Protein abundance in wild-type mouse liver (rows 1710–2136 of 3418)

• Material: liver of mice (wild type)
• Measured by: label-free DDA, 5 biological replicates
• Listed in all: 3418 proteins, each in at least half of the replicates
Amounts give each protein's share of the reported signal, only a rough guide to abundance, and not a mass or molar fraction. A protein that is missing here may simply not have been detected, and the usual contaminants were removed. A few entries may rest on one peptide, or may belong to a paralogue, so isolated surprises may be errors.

DnaJ homolog subfamily C member 3 (Dnajc3): 38 ppm; Alkylglycerol monooxygenase (Agmo): 38 ppm; BOS complex subunit NCLN (Ncln): 38 ppm; COP9 signalosome complex subunit 7a (Cops7a): 38 ppm; Cadherin-2 (Cdh2): 38 ppm; Golgi integral membrane protein 4 (Golim4): 38 ppm; Alpha-taxilin (Txlna): 38 ppm; Phosphatidate cytidylyltransferase 2 (Cds2): 38 ppm; Ubiquitin carboxyl-terminal hydrolase 9X (Usp9x): 38 ppm; LRP chaperone MESD (Mesd): 38 ppm.
Protein 4.1 (Epb41): 38 ppm; Fibronectin type III domain-containing protein 3B (Fndc3b): 38 ppm; Golgi resident protein GCP60 (Acbd3): 38 ppm; E3 ubiquitin/ISG15 ligase TRIM25 (Trim25): 38 ppm; Syntaxin-binding protein 2 (Stxbp2): 38 ppm; Ubiquinone biosynthesis O-methyltransferase, mitochondrial (Coq3): 37 ppm; UBX domain-containing protein 4 (Ubxn4): 37 ppm; Phenylalanine--tRNA ligase alpha subunit (Farsa): 37 ppm; Tapasin (Tapbp): 37 ppm; Endoplasmic reticulum transmembrane helix translocase (Atp13a1): 37 ppm.
Acyl-CoA synthetase short-chain family member 3, mitochondrial (Acss3): 37 ppm; Rab GTPase-binding effector protein 2 (Rabep2): 37 ppm; Selenide, water dikinase 1 (Sephs1): 37 ppm; Mitochondrial inner membrane m-AAA protease component AFG3L2 (Afg3l2): 37 ppm; Small ribosomal subunit protein mS39 (Ptcd3): 37 ppm; Beta-2-microglobulin (B2m): 36 ppm; Ras-related protein Rab-10 (Rab10): 36 ppm; Dipeptidyl peptidase 1 (Ctsc): 36 ppm; Prostaglandin reductase 2 (Ptgr2): 36 ppm; Dynein light chain 1, cytoplasmic (Dynll1): 36 ppm.
U6 snRNA-associated Sm-like protein LSm2 (Lsm2): 36 ppm; Beta-hexosaminidase subunit beta (Hexb): 36 ppm; Pyridoxal phosphate homeostasis protein (Plpbp): 36 ppm; Disabled homolog 2 (Dab2): 36 ppm; Eosinophil cationic protein 1 (Ear1): 36 ppm; GTPase NRas (Nras): 36 ppm; Small ribosomal subunit protein mS29 (Dap3): 36 ppm; Steryl-sulfatase (Sts): 36 ppm; Tax1-binding protein 3 (Tax1bp3): 36 ppm; Myeloid-associated differentiation marker (Myadm): 36 ppm.
ATP-dependent (S)-NAD(P)H-hydrate dehydratase (Naxd): 36 ppm; Prefoldin subunit 2 (Pfdn2): 36 ppm; Protein S100-A10 (S100a10): 36 ppm; Dolichyl-phosphate beta-glucosyltransferase (Alg5): 36 ppm; Glycerol-3-phosphate phosphatase (Pgp): 36 ppm; Sterol 26-hydroxylase, mitochondrial (Cyp27a1): 35 ppm; Protein arginine N-methyltransferase 1 (Prmt1): 35 ppm; Intercellular adhesion molecule 1 (Icam1): 35 ppm; MICOS complex subunit Mic26 (Apoo): 35 ppm; STE20-like serine/threonine-protein kinase (Slk): 35 ppm.
Heterogeneous nuclear ribonucleoprotein U-like protein 1 (Hnrnpul1): 35 ppm; Protein DEK (Dek): 35 ppm; Phosphatidylcholine translocator ABCB4 (Abcb4): 35 ppm; Sulfotransferase 1C2 (Sult1c2): 35 ppm; Alpha-1-antitrypsin 1-5 (Serpina1e): 35 ppm; Ubiquitin carboxyl-terminal hydrolase 7 (Usp7): 35 ppm; Serine/arginine-rich splicing factor 5 (Srsf5): 35 ppm; GPI-anchor transamidase component PIGS (Pigs): 35 ppm; Mannose-1-phosphate guanylyltransferase catalytic subunit beta (Gmppb): 35 ppm; Thioredoxin-related transmembrane protein 4 (Tmx4): 35 ppm.
Arylsulfatase B (Arsb): 35 ppm; Bcl-2-associated transcription factor 1 (Bclaf1): 35 ppm; Plasma membrane calcium-transporting ATPase 1 (Atp2b1): 34 ppm; Non-histone chromosomal protein HMG-17 (Hmgn2): 34 ppm; Thiamine pyrophosphokinase 1 (Tpk1): 34 ppm; OTU domain-containing protein 5 (Otud5): 34 ppm; 5'(3')-deoxyribonucleotidase, cytosolic type (Nt5c): 34 ppm; Ataxin-2-like protein (Atxn2l): 34 ppm; Transcriptional regulator protein Pur-beta (Purb): 34 ppm; Ras-related protein Rab-5B (Rab5b): 34 ppm.
Xaa-Pro dipeptidase (Pepd): 34 ppm; HIG1 domain family member 1A, mitochondrial (Higd1a): 34 ppm; Plastin-3 (Pls3): 34 ppm; Acyl-coenzyme A thioesterase 8 (Acot8): 34 ppm; Adenylosuccinate synthetase isozyme 2 (Adss2): 34 ppm; Density-regulated protein (Denr): 34 ppm; Gelsolin (Gsn): 34 ppm; Pleckstrin homology domain-containing family O member 2 (Plekho2): 34 ppm; SUN domain-containing protein 2 (Sun2): 34 ppm; Serine/threonine-protein phosphatase PGAM5, mitochondrial (Pgam5): 34 ppm.
Melanoma inhibitory activity protein 2 (Mia2): 34 ppm; Guanine nucleotide-binding protein G(I)/G(S)/G(T) subunit beta-1 (Gnb1): 34 ppm; Nidogen-1 (Nid1): 34 ppm; WD40 repeat-containing protein SMU1 (Smu1): 34 ppm; COP9 signalosome complex subunit 8 (Cops8): 34 ppm; Huntingtin-interacting protein 1-related protein (Hip1r): 34 ppm; Serine/arginine-rich splicing factor 6 (Srsf6): 33 ppm; Thrombospondin-1 (Thbs1): 33 ppm; E3 ubiquitin-protein ligase AMFR (Amfr): 33 ppm; Proteasome subunit beta type-9 (Psmb9): 33 ppm.
Nuclear pore complex protein Nup98-Nup96 (Nup98): 33 ppm; Probable aminopeptidase NPEPL1 (Npepl1): 33 ppm; Poly [ADP-ribose] polymerase 1 (Parp1): 33 ppm; Ragulator complex protein LAMTOR3 (Lamtor3): 33 ppm; Lysosomal alpha-glucosidase (Gaa): 33 ppm; Bis(5'-nucleosyl)-tetraphosphatase [asymmetrical] (Nudt2): 33 ppm; FACT complex subunit SPT16 (Supt16h): 33 ppm; CYFIP-related Rac1 interactor B (Cyrib): 33 ppm; Inosine-5'-monophosphate dehydrogenase 2 (Impdh2): 33 ppm; Mitochondrial import inner membrane translocase subunit Tim21 (Timm21): 33 ppm.
Ras suppressor protein 1 (Rsu1): 33 ppm; NADH dehydrogenase [ubiquinone] 1 alpha subcomplex assembly factor 2 (Ndufaf2): 33 ppm; ATP-binding cassette sub-family F member 3 (Abcf3): 33 ppm; Endothelial differentiation-related factor 1 (Edf1): 33 ppm; Mitochondrial proton/calcium exchanger protein (Letm1): 33 ppm; Guanine nucleotide-binding protein G(i) subunit alpha-3 (Gnai3): 33 ppm; Porphobilinogen deaminase (Hmbs): 33 ppm; Clusterin (Clu): 33 ppm; Transportin-1 (Tnpo1): 33 ppm; NAD-dependent malic enzyme, mitochondrial (Me2): 32 ppm.
Transmembrane emp24 domain-containing protein 5 (Tmed5): 32 ppm; StAR-related lipid transfer protein 5 (Stard5): 32 ppm; RNA-binding protein Raly (Raly): 32 ppm; Rho-related GTP-binding protein RhoG (Rhog): 32 ppm; Unconventional myosin-Ib (Myo1b): 32 ppm; Scaffold attachment factor B2 (Safb2): 32 ppm; Inter-alpha-trypsin inhibitor heavy chain H1 (Itih1): 32 ppm; Nectin-2 (Nectin2): 32 ppm; UDP-glucuronosyltransferase 1A6 (Ugt1a6): 32 ppm; Nucleoprotein TPR (Tpr): 32 ppm.
Syntaxin-12 (Stx12): 32 ppm; DDRGK domain-containing protein 1 (Ddrgk1): 32 ppm; CCR4-NOT transcription complex subunit 11 (Cnot11): 32 ppm; Serine/threonine-protein phosphatase PP1-alpha catalytic subunit (Ppp1ca): 32 ppm; Large ribosomal subunit protein mL41 (Mrpl41): 32 ppm; Kinesin light chain 3 (Klc3): 32 ppm; Transferrin receptor protein 2 (Tfr2): 32 ppm; NADH dehydrogenase [ubiquinone] 1 beta subcomplex subunit 11, mitochondrial (Ndufb11): 32 ppm; Chitinase-like protein 3 (Chil3): 32 ppm; Polyadenylate-binding protein 2 (Pabpn1): 32 ppm.
3 beta-hydroxysteroid dehydrogenase type 7 (Hsd3b7): 32 ppm; ADP-ribosylhydrolase ARH3 (Adprs): 32 ppm; Mitochondrial potassium channel ATP-binding subunit (Abcb8): 32 ppm; FAD-linked sulfhydryl oxidase ALR (Gfer): 32 ppm; Protein lin-7 homolog C (Lin7c): 32 ppm; Protein phosphatase 1G (Ppm1g): 31 ppm; Leucine-rich repeat-containing protein 47 (Lrrc47): 31 ppm; ABC-type organic anion transporter ABCA8B (Abca8b): 31 ppm; Actin-like protein 6A (Actl6a): 31 ppm; Histidine-rich glycoprotein (Hrg): 31 ppm.
Probable G-protein coupled receptor 27 (Gpr27): 31 ppm; Uncharacterized protein C1orf50 homolog (Q5EBG8): 31 ppm; Tyrosine-protein phosphatase non-receptor type 1 (Ptpn1): 31 ppm; Transcription elongation factor SPT5 (Supt5h): 31 ppm; Trifunctional purine biosynthetic protein adenosine-3 (Gart): 31 ppm; Synaptosomal-associated protein 23 (Snap23): 31 ppm; Protein PRRC2C (Prrc2c): 31 ppm; Dimethylaniline monooxygenase [N-oxide-forming] 2 (Fmo2): 30 ppm; Protein CutA (Cuta): 30 ppm; Peroxisomal coenzyme A diphosphatase NUDT7 (Nudt7): 30 ppm.
Growth/differentiation factor 7 (Gdf7): 30 ppm; Sodium/potassium-transporting ATPase subunit alpha-4 (Atp1a4): 30 ppm; Complement factor H (Cfh): 30 ppm; Aminopeptidase B (Rnpep): 30 ppm; La-related protein 4 (Larp4): 30 ppm; Carboxylesterase 1E (Ces1e): 30 ppm; Protein transport protein Sec61 subunit gamma (Sec61g): 30 ppm; RUN and FYVE domain-containing protein 1 (Rufy1): 30 ppm; NHP2-like protein 1 (Snu13): 30 ppm; Fetuin-B (Fetub): 30 ppm.
Zinc finger CCCH domain-containing protein 11A (Zc3h11a): 30 ppm; V-type proton ATPase subunit d 1 (Atp6v0d1): 30 ppm; Uridine 5'-monophosphate synthase (Umps): 30 ppm; Junction plakoglobin (Jup): 30 ppm; Alpha-mannosidase 2 (Man2a1): 30 ppm; Flotillin-1 (Flot1): 30 ppm; 55 kDa erythrocyte membrane protein (Mpp1): 30 ppm; SNW domain-containing protein 1 (Snw1): 30 ppm; Golgi-associated PDZ and coiled-coil motif-containing protein (Gopc): 30 ppm; N-alpha-acetyltransferase 15, NatA auxiliary subunit (Naa15): 30 ppm.
NHS-like protein 2 (Nhsl2): 30 ppm; Collagen alpha-1(XXVII) chain (Col27a1): 30 ppm; Nucleolar RNA helicase 2 (Ddx21): 30 ppm; Casein kinase II subunit alpha (Csnk2a1): 30 ppm; Monofunctional C1-tetrahydrofolate synthase, mitochondrial (Mthfd1l): 30 ppm; Serine/threonine-protein kinase TAO3 (Taok3): 30 ppm; Platelet-activating factor acetylhydrolase IB subunit alpha1 (Pafah1b3): 30 ppm; Mitochondrial import receptor subunit TOM6 homolog (Tomm6): 29 ppm; Protein phosphatase 1 regulatory subunit 21 (Ppp1r21): 29 ppm; MAPK-interacting and spindle-stabilizing protein-like (Mapk1ip1l): 29 ppm.
SAFB-like transcription modulator (Sltm): 29 ppm; Stromal cell-derived factor 2-like protein 1 (Sdf2l1): 29 ppm; Nuclear pore complex protein Nup93 (Nup93): 29 ppm; Platelet glycoprotein 4 (Cd36): 29 ppm; Acid ceramidase (Asah1): 29 ppm; Ran GTPase-activating protein 1 (Rangap1): 29 ppm; Synaptophysin-like protein 1 (Sypl1): 29 ppm; Peptidyl-prolyl cis-trans isomerase-like 1 (Ppil1): 29 ppm; Leucine-rich repeat flightless-interacting protein 1 (Lrrfip1): 29 ppm; COP9 signalosome complex subunit 2 (Cops2): 29 ppm.
Lactotransferrin (Ltf): 29 ppm; Mitochondrial Rho GTPase 2 (Rhot2): 29 ppm; Immunoglobulin heavy constant gamma 2B (Ighg2b): 29 ppm; Nuclear pore complex protein Nup155 (Nup155): 29 ppm; MICOS complex subunit MIC13 (Micos13): 29 ppm; Epsin-1 (Epn1): 29 ppm; Solute carrier family 22 member 18 (Slc67a1): 29 ppm; ATP synthase mitochondrial F1 complex assembly factor 2 (Atpaf2): 28 ppm; Phospholipid-transporting ATPase 11C (Atp11c): 28 ppm; Intersectin-1 (Itsn1): 28 ppm.
Tether containing UBX domain for GLUT4 (Aspscr1): 28 ppm; Ubiquitin-fold modifier 1 (Ufm1): 28 ppm; DNA topoisomerase 1 (Top1): 28 ppm; Aldose reductase-related protein 2 (Akr1b8): 28 ppm; Short/branched chain specific acyl-CoA dehydrogenase, mitochondrial (Acadsb): 28 ppm; Methylthioribulose-1-phosphate dehydratase (Apip): 28 ppm; Thioredoxin reductase 2, mitochondrial (Txnrd2): 28 ppm; Protein transport protein Sec23B (Sec23b): 28 ppm; Large ribosomal subunit protein mL49 (Mrpl49): 28 ppm; DnaJ homolog subfamily C member 22 (Dnajc22): 28 ppm.
Steroid receptor RNA activator 1 (Sra1): 28 ppm; Protein S100-A8 (S100a8): 28 ppm; Serine/arginine-rich splicing factor 3 (Srsf3): 28 ppm; Arf-GAP domain and FG repeat-containing protein 2 (Agfg2): 28 ppm; NAD(P)H oxidoreductase RTN4IP1, mitochondrial (Rtn4ip1): 28 ppm; Ferritin heavy chain (Fth1): 27 ppm; Collagen alpha-2(IV) chain (Col4a2): 27 ppm; Torsin-1A-interacting protein 1 (Tor1aip1): 27 ppm; Dephospho-CoA kinase domain-containing protein (Dcakd): 27 ppm; Glia maturation factor beta (Gmfb): 27 ppm.
Malonyl-CoA-acyl carrier protein transacylase, mitochondrial (Mcat): 27 ppm; Tricarboxylate transport protein, mitochondrial (Slc25a1): 27 ppm; ADP-ribosylation factor GTPase-activating protein 1 (Arfgap1): 27 ppm; COP9 signalosome complex subunit 5 (Cops5): 27 ppm; AP-3 complex subunit beta-1 (Ap3b1): 27 ppm; Clathrin light chain A (Clta): 27 ppm; RNA-binding protein 14 (Rbm14): 27 ppm; Retinoid-inducible serine carboxypeptidase (Scpep1): 27 ppm; Insulin-like growth factor-binding protein 1 (Igfbp1): 27 ppm; Nuclear autoantigenic sperm protein (Nasp): 27 ppm.
Zinc finger SWIM domain-containing protein 8 (Zswim8): 27 ppm; CD2-associated protein (Cd2ap): 27 ppm; Nestin (Nes): 27 ppm; Oxidation resistance protein 1 (Oxr1): 27 ppm; Palmdelphin (Palmd): 27 ppm; Beta-hexosaminidase subunit alpha (Hexa): 27 ppm; Y-box-binding protein 3 (Ybx3): 27 ppm; U4/U6.U5 tri-snRNP-associated protein 1 (Sart1): 27 ppm; N-acetylglucosamine-6-phosphate deacetylase (Amdhd2): 26 ppm; Serine protease inhibitor A3K (Serpina3k): 26 ppm.
Ras GTPase-activating protein-binding protein 2 (G3bp2): 26 ppm; Ribonuclease T2-A (Rnaset2a): 26 ppm; DNA-directed RNA polymerase II subunit RPB1 (Polr2a): 26 ppm; Cytochrome P450 2C50 (Cyp2c50): 26 ppm; N-alpha-acetyltransferase 10 (Naa10): 26 ppm; Fatty acid desaturase 6 (Fads6): 26 ppm; Protein FAM98B (Fam98b): 26 ppm; Transmembrane 9 superfamily member 2 (Tm9sf2): 26 ppm; Craniofacial development protein 1 (Cfdp1): 26 ppm; Nuclear pore complex protein Nup50 (Nup50): 26 ppm.
Vacuolar protein sorting-associated protein 28 homolog (Vps28): 26 ppm; Allograft inflammatory factor 1 (Aif1): 26 ppm; Transmembrane protein 256 (Tmem256): 26 ppm; Surfeit locus protein 1 (Surf1): 26 ppm; Double-stranded RNA-binding protein Staufen homolog 1 (Stau1): 26 ppm; Acyl-CoA:lysophosphatidylglycerol acyltransferase 1 (Lpgat1): 26 ppm; Deoxynucleoside triphosphate triphosphohydrolase SAMHD1 (Samhd1): 26 ppm; Phosphopantothenate--cysteine ligase (Ppcs): 26 ppm; UV excision repair protein RAD23 homolog A (Rad23a): 26 ppm; 182 kDa tankyrase-1-binding protein (Tnks1bp1): 26 ppm.
Cleavage stimulation factor subunit 2 (Cstf2): 26 ppm; Chymotrypsinogen B (Ctrb1): 26 ppm; Gamma-adducin (Add3): 25 ppm; Elongator complex protein 4 (Elp4): 25 ppm; Macrophage mannose receptor 1 (Mrc1): 25 ppm; Protein mono-ADP-ribosyltransferase PARP9 (Parp9): 25 ppm; Protein adenylyltransferase SelO, mitochondrial (Selenoo): 25 ppm; Structural maintenance of chromosomes protein 1A (Smc1a): 25 ppm; Splicing factor 1 (Sf1): 25 ppm; Translation initiation factor eIF2B subunit delta (Eif2b4): 25 ppm.
Polymerase delta-interacting protein 3 (Poldip3): 25 ppm; NEDD8-activating enzyme E1 regulatory subunit (Nae1): 25 ppm; Dipeptidyl peptidase 2 (Dpp7): 25 ppm; Proteasome adapter and scaffold protein ECM29 (Ecpas): 25 ppm; Annexin A3 (Anxa3): 25 ppm; Ubiquilin-2 (Ubqln2): 25 ppm; 3'-5' RNA helicase YTHDC2 (Ythdc2): 25 ppm; NudC domain-containing protein 2 (Nudcd2): 25 ppm; Tropomodulin-3 (Tmod3): 25 ppm; 26S proteasome non-ATPase regulatory subunit 5 (Psmd5): 25 ppm.
Chromobox protein homolog 1 (Cbx1): 25 ppm; Interferon-induced 35 kDa protein homolog (Ifi35): 25 ppm; Caspase-3 (Casp3): 25 ppm; Amino acid transporter heavy chain SLC3A2 (Slc3a2): 25 ppm; Troponin C, skeletal muscle (Tnnc2): 25 ppm; 3-keto-steroid reductase/17-beta-hydroxysteroid dehydrogenase 7 (Hsd17b7): 25 ppm; NAD-dependent protein deacylase sirtuin-5, mitochondrial (Sirt5): 25 ppm; Mitochondrial import inner membrane translocase subunit Tim23 (Timm23): 25 ppm; Signal transducer and activator of transcription 5B (Stat5b): 24 ppm; Protein Niban 1 (Niban1): 24 ppm.
Ribosomal protein S6 kinase alpha-3 (Rps6ka3): 24 ppm; Signal recognition particle subunit SRP54 (Srp54): 24 ppm; Protein SGT1 homolog (Sugt1): 24 ppm; Metaxin-2 (Mtx2): 24 ppm; Glutamine amidotransferase-like class 1 domain-containing protein 1 (Gatd1): 24 ppm; Phospholemman (Fxyd1): 24 ppm; Superkiller complex protein 8 (Skic8): 24 ppm; Tyrosine--tRNA ligase, mitochondrial (Yars2): 24 ppm; AP-1 complex subunit gamma-1 (Ap1g1): 24 ppm; Kynurenine--oxoglutarate transaminase 1 (Kyat1): 24 ppm.
Large ribosomal subunit protein mL44 (Mrpl44): 24 ppm; AP-3 complex subunit beta-2 (Ap3b2): 24 ppm; Protein HTATIP2 (Htatip2): 24 ppm; AP-2 complex subunit alpha-1 (Ap2a1): 24 ppm; WW domain-binding protein 11 (Wbp11): 24 ppm; Trans-L-3-hydroxyproline dehydratase (L3hypdh): 24 ppm; Protein FAM210B, mitochondrial (Fam210b): 24 ppm; N-alpha-acetyltransferase 50 (Naa50): 24 ppm; Large ribosomal subunit protein mL50 (Mrpl50): 24 ppm; Zyxin (Zyx): 24 ppm.
Inhibitor of carbonic anhydrase (Inhca): 24 ppm; Coatomer subunit gamma-2 (Copg2): 24 ppm; Paraspeckle component 1 (Pspc1): 24 ppm; Alpha-synuclein (Snca): 23 ppm; Nicastrin (Ncstn): 23 ppm; Calpain small subunit 1 (Capns1): 23 ppm; Desmoglein-2 (Dsg2): 23 ppm; Protein Noxp20 (Fam114a1): 23 ppm; Peroxisomal membrane protein 11C (Pex11g): 23 ppm; Procollagen galactosyltransferase 1 (Colgalt1): 23 ppm.
Twist-related protein 1 (Twist1): 23 ppm; ERO1-like protein alpha (Ero1a): 23 ppm; Small ribosomal subunit protein mS31 (Mrps31): 23 ppm; Complement factor I (Cfi): 23 ppm; Erlin-2 (Erlin2): 23 ppm; Syntaxin-7 (Stx7): 23 ppm; Serine/arginine-rich splicing factor 10 (Srsf10): 23 ppm; Multiple coagulation factor deficiency protein 2 homolog (Mcfd2): 23 ppm; Protein SCO1 homolog, mitochondrial (Sco1): 23 ppm; Ubiquitin-protein ligase E3A (Ube3a): 23 ppm.
ATP-dependent RNA helicase DDX39A (Ddx39a): 23 ppm; Vesicle-fusing ATPase (Nsf): 23 ppm; Selenocysteine-specific elongation factor (Eefsec): 23 ppm; Intermediate filament family orphan 2 (Iffo2): 23 ppm; Inositol polyphosphate 1-phosphatase (Inpp1): 23 ppm; ATP-binding cassette sub-family B member 6 (Abcb6): 23 ppm; Transmembrane anterior posterior transformation protein 1 (Tapt1): 23 ppm; IST1 homolog (Ist1): 23 ppm; PEST proteolytic signal-containing nuclear protein (Pcnp): 23 ppm; Frataxin, mitochondrial (Fxn): 23 ppm.
Pirin (Pir): 23 ppm; Tryptophan--tRNA ligase, cytoplasmic (Wars1): 23 ppm; Transmembrane protein 43 (Tmem43): 22 ppm; Mitochondrial import receptor subunit TOM40 homolog (Tomm40): 22 ppm; Protein phosphatase methylesterase 1 (Ppme1): 22 ppm; DnaJ homolog subfamily B member 4 (Dnajb4): 22 ppm; Dynactin subunit 4 (Dctn4): 22 ppm; Atlastin-2 (Atl2): 22 ppm; Protein flightless-1 homolog (Flii): 22 ppm; Serine/threonine-protein kinase OSR1 (Oxsr1): 22 ppm.
Thioredoxin-related transmembrane protein 2 (Tmx2): 22 ppm; N-acetyl-D-glucosamine kinase (Nagk): 22 ppm; DNA replication licensing factor MCM4 (Mcm4): 22 ppm; Afadin (Afdn): 22 ppm; Sorting nexin-4 (Snx4): 22 ppm; BRO1 domain-containing protein BROX (Brox): 22 ppm; Kinectin (Ktn1): 22 ppm; YTH domain-containing family protein 3 (Ythdf3): 22 ppm; SEC23-interacting protein (Sec23ip): 22 ppm; Spartin (Spart): 22 ppm.
Nardilysin (Nrdc): 22 ppm; Molybdenum cofactor biosynthesis protein 1 (Mocs1): 22 ppm; Cytidine deaminase (Cda): 22 ppm; Actin nucleation-promoting factor WASL (Wasl): 22 ppm; Cullin-1 (Cul1): 22 ppm; Integrin alpha-8 (Itga8): 21 ppm; Asialoglycoprotein receptor 2 (Asgr2): 21 ppm; ATPase inhibitor, mitochondrial (Atp5if1): 21 ppm; Ubiquitin-associated protein 2-like (Ubap2l): 21 ppm; Interferon regulatory factor 2-binding protein 2 (Irf2bp2): 21 ppm.
Protein mago nashi homolog 2 (Magohb): 21 ppm; Cation-independent mannose-6-phosphate receptor (Igf2r): 21 ppm; Programmed cell death protein 4 (Pdcd4): 21 ppm; Signal peptide, CUB and EGF-like domain-containing protein 3 (Scube3): 21 ppm; Heat shock protein 105 kDa (Hsph1): 21 ppm; Thymidine phosphorylase (Tymp): 21 ppm; Creatine kinase S-type, mitochondrial (Ckmt2): 21 ppm; Myosin light chain kinase, smooth muscle (Mylk): 21 ppm; cAMP-dependent protein kinase catalytic subunit alpha (Prkaca): 21 ppm; Tyrosine-protein phosphatase non-receptor type 23 (Ptpn23): 21 ppm.
Vacuolar protein sorting-associated protein 4B (Vps4b): 21 ppm; DnaJ homolog subfamily C member 5 (Dnajc5): 21 ppm; Keratin, type I cytoskeletal 19 (Krt19): 21 ppm; Interleukin enhancer-binding factor 3 (Ilf3): 21 ppm; Malonate--CoA ligase ACSF3, mitochondrial (Acsf3): 21 ppm; 5'-3' exonuclease PLD4 (Pld4): 21 ppm; Cytosolic iron-sulfur assembly component 2B (Ciao2b): 21 ppm; S-methylmethionine--homocysteine S-methyltransferase BHMT2 (Bhmt2): 21 ppm; Anamorsin (Ciapin1): 21 ppm; Mitochondrial disaggregase (Clpb): 21 ppm.
LIM domain and actin-binding protein 1 (Lima1): 21 ppm; Glycerol-3-phosphate acyltransferase 1, mitochondrial (Gpam): 21 ppm; Nuclear transport factor 2 (Nutf2): 21 ppm; Low affinity immunoglobulin gamma Fc region receptor II (Fcgr2): 21 ppm; Small ribosomal subunit protein mS34 (Mrps34): 21 ppm; Cdc42 effector protein 1 (Cdc42ep1): 20 ppm; Protein-L-isoaspartate(D-aspartate) O-methyltransferase (Pcmt1): 20 ppm; Immunoglobulin-binding protein 1 (Igbp1): 20 ppm; Ataxin-2 (Atxn2): 20 ppm; Ran-binding protein 3 (Ranbp3): 20 ppm.
Double-strand-break repair protein rad21 homolog (Rad21): 20 ppm; Bifunctional 3'-phosphoadenosine 5'-phosphosulfate synthase 1 (Papss1): 20 ppm; Small glutamine-rich tetratricopeptide repeat-containing protein alpha (Sgta): 20 ppm; Copine-3 (Cpne3): 20 ppm; Ribosome maturation protein SBDS (Sbds): 20 ppm; Rabankyrin-5 (Ankfy1): 20 ppm; TIP41-like protein (Tiprl): 20 ppm; Sarcolemmal membrane-associated protein (Slmap): 20 ppm; Histone-lysine N-methyltransferase 2B (Kmt2b): 20 ppm; Alpha-1,3-mannosyl-glycoprotein 2-beta-N-acetylglucosaminyltransferase (Mgat1): 20 ppm.
Transgelin (Tagln): 20 ppm; Dehydrogenase/reductase SDR family member 7B (Dhrs7b): 20 ppm; U6 snRNA-associated Sm-like protein LSm3 (Lsm3): 20 ppm; Serine/arginine repetitive matrix protein 1 (Srrm1): 20 ppm; Small ribosomal subunit protein uS10m (Mrps10): 20 ppm; Leukotriene-B4 omega-hydroxylase 3 (Cyp4f14): 20 ppm; NAD-dependent protein deacetylase sirtuin-2 (Sirt2): 20 ppm; Succinate dehydrogenase cytochrome b560 subunit, mitochondrial (Sdhc): 20 ppm; Molybdopterin synthase catalytic subunit (Mocs2): 20 ppm; Metal cation symporter ZIP14 (Slc39a14): 20 ppm.
Cytosolic purine 5'-nucleotidase (Nt5c2): 20 ppm; Protein HEXIM1 (Hexim1): 20 ppm; Regulation of nuclear pre-mRNA domain-containing protein 1B (Rprd1b): 20 ppm; NEDD8-activating enzyme E1 catalytic subunit (Uba3): 20 ppm; Galectin-1 (Lgals1): 20 ppm; Oxaloacetate tautomerase Fahd2a, mitochondrial (Fahd2a): 20 ppm; Luc7-like protein 3 (Luc7l3): 20 ppm.